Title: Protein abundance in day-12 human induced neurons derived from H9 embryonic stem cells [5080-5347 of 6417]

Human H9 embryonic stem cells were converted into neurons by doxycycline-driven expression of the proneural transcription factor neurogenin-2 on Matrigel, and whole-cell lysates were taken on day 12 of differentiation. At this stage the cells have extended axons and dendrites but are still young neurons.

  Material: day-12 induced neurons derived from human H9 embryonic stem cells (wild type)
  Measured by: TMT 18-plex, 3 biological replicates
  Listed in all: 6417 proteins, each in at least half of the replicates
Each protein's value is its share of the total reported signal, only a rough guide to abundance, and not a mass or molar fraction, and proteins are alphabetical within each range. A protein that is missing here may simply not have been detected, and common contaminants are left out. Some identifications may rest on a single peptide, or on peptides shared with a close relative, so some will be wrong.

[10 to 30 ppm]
  Angio-associated migratory cell protein (AAMP)
  Activator of basal transcription 1 (ABT1)
  Acyl-CoA-binding domain-containing protein 7 (ACBD7)
  Acyl-coenzyme A thioesterase 8 (ACOT8)
  Peroxisomal acyl-coenzyme A oxidase 3 (ACOX3)
  Activin receptor type-2A (ACVR2A)
  Disintegrin and metalloproteinase domain-containing protein 17 (ADAM17)
  Allograft inflammatory factor 1-like (AIF1L)
  2-aminomuconic semialdehyde dehydrogenase (ALDH8A1)
  Dolichyl-phosphate beta-glucosyltransferase (ALG5)
  Aprataxin and PNK-like factor (APLF)
  C->U-editing enzyme APOBEC-2 (APOBEC2)
  ADP-ribosylation factor-like protein 8A (ARL8A)
  Arrestin domain-containing protein 1 (ARRDC1)
  Atrophin-1 (ATN1)
  Probable phospholipid-transporting ATPase IIB (ATP9B)
  Bcl2-associated agonist of cell death (BAD)
  HMG box transcription factor BBX (BBX)
  2-oxoisovalerate dehydrogenase subunit beta, mitochondrial (BCKDHB)
  B-cell lymphoma/leukemia 10 (BCL10)
  D-beta-hydroxybutyrate dehydrogenase, mitochondrial (BDH1)
  Betaine--homocysteine S-methyltransferase 1 (BHMT)
  BCL2/adenovirus E1B 19 kDa protein-interacting protein 3-like (BNIP3L)
  BolA-like protein 2 (BOLA2)
  Bromodomain and WD repeat-containing protein 1 (BRWD1)
  Bromodomain and WD repeat-containing protein 3 (BRWD3)
  Phospholipid transfer protein C2CD2L (C2CD2L)
  UPF0538 protein C2orf76 (C2orf76)
  Uncharacterized protein C9orf40 (C9orf40)
  Voltage-dependent N-type calcium channel subunit alpha-1B (CACNA1B)
  Voltage-dependent T-type calcium channel subunit alpha-1H (CACNA1H)
  Macrophage-capping protein (CAPG)
  Caskin-1 (CASKIN1)
  Cystathionine beta-synthase (CBS)
  Coiled-coil domain-containing protein 134 (CCDC134)
  CD81 antigen (CD81)
  Cyclin-dependent kinase 7 (CDK7)
  Chromodomain Y-like protein (CDYL)
  Centromere protein H (CENPH)
  Centromere protein U (CENPU)
  Centrosomal protein of 135 kDa (CEP135)
  Centrosomal protein of 192 kDa (CEP192)
  Ciliary neurotrophic factor receptor subunit alpha (CNTFR)
  Conserved oligomeric Golgi complex subunit 6 (COG6)
  Coilin (COIL)
  Cysteine-rich protein 2 (CRIP2)
  Cartilage-associated protein (CRTAP)
  Death-associated protein kinase 3 (DAPK3)
  Aspartate--tRNA ligase, mitochondrial (DARS2)
  DDB1- and CUL4-associated factor 6 (DCAF6)
  m7GpppX diphosphatase (DCPS)
  Dynactin subunit 3 (DCTN3)
  DNA damage-binding protein 2 (DDB2)
  Probable ATP-dependent RNA helicase DHX40 (DHX40)
  Distal membrane-arm assembly complex protein 2 (DMAC2)
  DnaJ homolog subfamily B member 5 (DNAJB5)
  Aspartyl aminopeptidase (DNPEP)
  Dysbindin (DTNBP1)
  tRNA-dihydrouridine(16/17) synthase [NAD(P)(+)]-like (DUS1L)
  Transcription factor E4F1 (E4F1)
  Endothelin-converting enzyme 1 (ECE1)
  EEIG family member 2 (EEIG2)
  Endonuclease/exonuclease/phosphatase family domain-containing protein 1 (EEPD1)
  Eukaryotic translation initiation factor 2-alpha kinase 3 (EIF2AK3)
  Zinc phosphodiesterase ELAC protein 1 (ELAC1)
  Engulfment and cell motility protein 1 (ELMO1)
  GTPase Era, mitochondrial (ERAL1)
  Enhancer of rudimentary homolog (ERH)
  Fatty acid-binding protein, brain (FABP7)
  Soluble lamin-associated protein of 75 kDa (FAM169A)
  Protein FAM171A2 (FAM171A2)
  FERM, ARHGEF and pleckstrin domain-containing protein 2 (FARP2)
  FAST kinase domain-containing protein 2, mitochondrial (FASTKD2)
  Fibulin-1 (FBLN1)
  FHF complex subunit HOOK interacting protein 2A (FHIP2A)
  FLYWCH family member 2 (FLYWCH2)
  FERM domain-containing protein 5 (FRMD5)
  Fibrinogen silencer-binding protein (FSBP)
  GRB2-associated-binding protein 1 (GAB1)
  Non-lysosomal glucosylceramidase (GBA2)
  Intron Large complex component GCFC2 (GCFC2)
  Glycine cleavage system H protein, mitochondrial (GCSH)
  Guided entry of tail-anchored proteins factor 1 (GET1)
  DNA replication complex GINS protein PSF3 (GINS3)
  Glutaredoxin-1 (GLRX)
  Glycosyltransferase 8 domain-containing protein 1 (GLT8D1)
  Ganglioside GM2 activator (GM2A)
  GMP reductase 1 (GMPR)
  G patch domain-containing protein 11 (GPATCH11)
  G patch domain-containing protein 2 (GPATCH2)
  G patch domain-containing protein 2-like (GPATCH2L)
  Eukaryotic peptide chain release factor GTP-binding subunit ERF3B (GSPT2)
  Transcription initiation factor IIA subunit 1 (GTF2A1)
  General transcription factor IIH subunit 2 (GTF2H2)
  Histone deacetylase 4 (HDAC4)
  Protein HGH1 homolog (HGH1)
  High mobility group protein 20A (HMG20A)
  DNA-binding protein inhibitor ID-4 (ID4)
  Intraflagellar transport protein 52 homolog (IFT52)
  Intraflagellar transport protein 56 (IFT56)
  Intraflagellar transport protein 57 homolog (IFT57)
  Immunoglobulin superfamily DCC subclass member 4 (IGDCC4)
  Insulin-like growth factor-binding protein 2 (IGFBP2)
  Inner centromere protein (INCENP)
  Inositol hexakisphosphate kinase 1 (IP6K1)
  Interferon-stimulated 20 kDa exonuclease-like 2 (ISG20L2)
  Janus kinase and microtubule-interacting protein 1 (JAKMIP1)
  Lysine-specific demethylase 6B (KDM6B)
  Kelch domain-containing protein 4 (KLHDC4)
  Kelch-like protein 11 (KLHL11)
  Kinase suppressor of Ras 1 (KSR1)
  Lysophosphatidylcholine acyltransferase 1 (LPCAT1)
  Leucine-rich repeats and immunoglobulin-like domains protein 2 (LRIG2)
  Lysosomal-trafficking regulator (LYST)
  Cation-dependent mannose-6-phosphate receptor (M6PR)
  Mitotic spindle assembly checkpoint protein MAD2B (MAD2L2)
  Membrane-associated guanylate kinase, WW and PDZ domain-containing protein 2 (MAGI2)
  Alpha-mannosidase 2 (MAN2A1)
  Dual specificity mitogen-activated protein kinase kinase 3 (MAP2K3)
  Dual specificity mitogen-activated protein kinase kinase 7 (MAP2K7)
  Microtubule-associated serine/threonine-protein kinase 1 (MAST1)
  Microtubule-associated serine/threonine-protein kinase 4 (MAST4)
  Methyl-CpG-binding domain protein 4 (MBD4)
  Mediator of RNA polymerase II transcription subunit 25 (MED25)
  Mediator of RNA polymerase II transcription subunit 6 (MED6)
  Melanotransferrin (MELTF)
  Mesoderm-specific transcript homolog protein (MEST)
  Protein ENL (MLLT1)
  Corrinoid adenosyltransferase MMAB (MMAB)
  MOB kinase activator 2 (MOB2)
  Vacuolar fusion protein MON1 homolog A (MON1A)
  MPN domain-containing protein (MPND)
  Large ribosomal subunit protein uL16m (MRPL16)
  Large ribosomal subunit protein uL30m (MRPL30)
  Small ribosomal subunit protein mS40 (MRPS18B)
  Protein misato homolog 1 (MSTO1)
  Mitochondrial fission regulator 1-like (MTFR1L)
  Bifunctional methylenetetrahydrofolate dehydrogenase/cyclohydrolase 2, mitochondrial (MTHFD2L)
  Phosphatidylinositol-3-phosphate phosphatase MTMR7 (MTMR7)
  Multivesicular body subunit 12B (MVB12B)
  Unconventional myosin-VIIa (MYO7A)
  N-alpha-acetyltransferase 38, NatC auxiliary subunit (NAA38)
  Neutral cholesterol ester hydrolase 1 (NCEH1)
  Bifunctional heparan sulfate N-deacetylase/N-sulfotransferase 1 (NDST1)
  NADH dehydrogenase [ubiquinone] 1 alpha subcomplex subunit 6 (NDUFA6)
  Acyl carrier protein, mitochondrial (NDUFAB1)
  NADH dehydrogenase [ubiquinone] 1 beta subcomplex subunit 6 (NDUFB6)
  Nuclear factor NF-kappa-B p105 subunit (NFKB1)
  Nuclear transcription factor Y subunit alpha (NFYA)
  Neuroplastin (NPTN)
  Nuclear receptor subfamily 2 group F member 6 (NR2F6)
  28S rRNA (cytosine-C(5))-methyltransferase (NSUN5)
  Protein N-terminal asparagine amidohydrolase (NTAN1)
  Cytosolic Fe-S cluster assembly factor NUBP2 (NUBP2)
  U8 snoRNA-decapping enzyme (NUDT16)
  Nucleoporin NUP42 (NUP42)
  Oligophrenin-1 (OPHN1)
  Protein OSCP1 (OSCP1)
  Deubiquitinase OTUD6B (OTUD6B)
  Mitochondrial inner membrane protein OXA1L (OXA1L)
  Phosphofurin acidic cluster sorting protein 2 (PACS2)
  PAX-interacting protein 1 (PAXIP1)
  Pre-B-cell leukemia transcription factor 1 (PBX1)
  Pterin-4-alpha-carbinolamine dehydratase (PCBD1)
  E3 ubiquitin-protein ligase pellino homolog 1 (PELI1)
  Peroxisomal membrane protein PEX16 (PEX16)
  PiggyBac transposable element-derived protein 1 (PGBD1)
  PHD finger protein 12 (PHF12)
  GPI-anchor transamidase component PIGT (PIGT)
  Phosphatidylinositol 4,5-bisphosphate 3-kinase catalytic subunit alpha isoform (PIK3CA)
  Extracellular tyrosine-protein kinase PKDCC (PKDCC)
  1-phosphatidylinositol 4,5-bisphosphate phosphodiesterase eta-1 (PLCH1)
  Plastin-1 (PLS1)
  Melanocyte protein PMEL (PMEL)
  Phosphomannomutase 1 (PMM1)
  DNA polymerase epsilon subunit 3 (POLE3)
  DNA polymerase subunit gamma-1 (POLG)
  DNA polymerase iota (POLI)
  DNA-directed RNA polymerase III subunit RPC7-like (POLR3GL)
  Serine/threonine-protein kinase D1 (PRKD1)
  Proline-rich protein 12 (PRR12)
  Parathymosin (PTMS)
  PWWP domain-containing protein 2A (PWWP2A)
  Pyrroline-5-carboxylate reductase 3 (PYCR3)
  Pyridine nucleotide-disulfide oxidoreductase domain-containing protein 1 (PYROXD1)
  Queuine tRNA-ribosyltransferase accessory subunit 2 (QTRT2)
  Ras-related protein Rab-33A (RAB33A)
  Ras-related protein Rab-5A (RAB5A)
  Ras-associating and dilute domain-containing protein (RADIL)
  RPA-related protein RADX (RADX)
  Ral GTPase-activating protein subunit alpha-2 (RALGAPA2)
  Ras GTPase-activating protein 3 (RASA3)
  RNA-binding motif, single-stranded-interacting protein 1 (RBMS1)
  Roquin-1 (RC3H1)
  Receptor expression-enhancing protein 2 (REEP2)
  All-trans-retinol 13,14-reductase (RETSAT)
  Rho-related GTP-binding protein RhoG (RHOG)
  Regulating synaptic membrane exocytosis protein 1 (RIMS1)
  Tyrosine-protein kinase transmembrane receptor ROR2 (ROR2)
  Ribulose-phosphate 3-epimerase (RPE)
  Large ribosomal subunit protein eL38 (RPL38)
  Large ribosomal subunit protein uL2 (RPL8)
  RWD domain-containing protein 1 (RWDD1)
  Sal-like protein 4 (SALL4)
  Secretory carrier-associated membrane protein 5 (SCAMP5)
  Secretagogin (SCGN)
  Syndecan-2 (SDC2)
  Sentrin-specific protease 1 (SENP1)
  Septin-10 (SEPTIN10)
  Septin-5 (SEPTIN5)
  Sigma non-opioid intracellular receptor 1 (SIGMAR1)
  NAD-dependent protein deacylase sirtuin-6 (SIRT6)
  Long-chain fatty acid transport protein 3 (SLC27A3)
  SLIT and NTRK-like protein 1 (SLITRK1)
  Nonsense-mediated mRNA decay factor SMG5 (SMG5)
  SNF-related serine/threonine-protein kinase (SNRK)
  Ankyrin repeat domain-containing protein SOWAHC (SOWAHC)
  Protein sprouty homolog 4 (SPRY4)
  Serine/arginine-rich splicing factor 2 (SRSF2)
  Stonin-2 (STON2)
  Inactive C-alpha-formylglycine-generating enzyme 2 (SUMF2)
  Pre-mRNA-splicing factor SYF2 (SYF2)
  Synapsin-2 (SYN2)
  E3 ubiquitin-protein ligase synoviolin (SYVN1)
  Translational activator of cytochrome c oxidase 1 (TACO1)
  TRAF family member-associated NF-kappa-B activator (TANK)
  Tax1-binding protein 3 (TAX1BP3)
  TBC1 domain family member 10A (TBC1D10A)
  TATA box-binding protein-like 1 (TBPL1)
  Transcription factor 4 (TCF4)
  Tigger transposable element-derived protein 2 (TIGD2)
  Transducin-like enhancer protein 1 (TLE1)
  Transmembrane 9 superfamily member 4 (TM9SF4)
  Bax inhibitor 1 (TMBIM6)
  Transmembrane protein 192 (TMEM192)
  Mechanosensitive cation channel TMEM63B (TMEM63B)
  Transmembrane protein 94 (TMEM94)
  Trinucleotide repeat-containing gene 6C protein (TNRC6C)
  TOM1-like protein 1 (TOM1L1)
  Mitochondrial import receptor subunit TOM34 (TOMM34)
  Trafficking protein particle complex subunit 6A (TRAPPC6A)
  E3 ubiquitin-protein ligase TRIM68 (TRIM68)
  E3 ubiquitin-protein ligase TRIM9 (TRIM9)
  Mitochondrial tRNA-specific 2-thiouridylase 1 (TRMU)
  Tau-tubulin kinase 1 (TTBK1)
  Gamma-tubulin complex component 6 (TUBGCP6)
  Tubby-related protein 4 (TULP4)
  Uridine-cytidine kinase-like 1 (UCKL1)
  Ufm1-specific protease 2 (UFSP2)
  Serine/threonine-protein kinase ULK1 (ULK1)
  Homeobox protein unc-4 homolog (UNCX)
  Ubiquitin carboxyl-terminal hydrolase 31 (USP31)
  U3 small nucleolar RNA-associated protein 15 homolog (UTP15)
  Vacuolar protein sorting-associated protein 37A (VPS37A)
  Actin-binding protein WASF3 (WASF3)
  WASH complex subunit 2C (WASHC2C)
  WD repeat-containing protein 74 (WDR74)
  Zinc finger and BTB domain-containing protein 11 (ZBTB11)
  Zinc finger and BTB domain-containing protein 17 (ZBTB17)
  Zinc finger C2HC domain-containing protein 1A (ZC2HC1A)
  Zinc finger CCHC domain-containing protein 3 (ZCCHC3)
  Zinc finger homeobox protein 2 (ZFHX2)
  Zinc finger protein 184 (ZNF184)
  Zinc finger protein 219 (ZNF219)
  Zinc finger protein 3 (ZNF3)
  Zinc finger protein 414 (ZNF414)
  Zinc finger protein 687 (ZNF687)
  ZZ-type zinc finger-containing protein 3 (ZZZ3)